**Saccharomyces cerevisiae RHO1 GDP-GTP exchange protein 1 (ROM1)**

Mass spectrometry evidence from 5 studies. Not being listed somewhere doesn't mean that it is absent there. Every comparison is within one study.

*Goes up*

• clarified lysate of Saccharomyces cerevisiae BY4742 cells from log-phase culture; desiccated and rehydrated soluble fraction vs total lysate: 1.6× (n=3)

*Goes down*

• Saccharomyces cerevisiae chemostat cultures at dilution rate 0.2 per hour; nitrogen limitation (C/N 30) vs carbon limitation: 1.4× (n=2)
• Saccharomyces cerevisiae chemostat cultures at dilution rate 0.2 per hour; nitrogen limitation (C/N 50) vs carbon limitation: 1.6× (n=2)

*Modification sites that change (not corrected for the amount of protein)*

• S112 phosphorylation (P53046): Saccharomyces cerevisiae wild-type cells grown in synthetic dextrose complete medium; nitrogen starvation vs exponential growth, wild type: 1.5× higher (n=6)
• S183 phosphorylation (P53046): Saccharomyces cerevisiae cells grown in SD medium; 8 days of starvation vs exponential growth, both untreated: quantified only in day 8 untreated (n=3)
• S245 phosphorylation (P53046): Saccharomyces cerevisiae BY4741 cells; starvation vs exponential growth: 9× higher (n=2)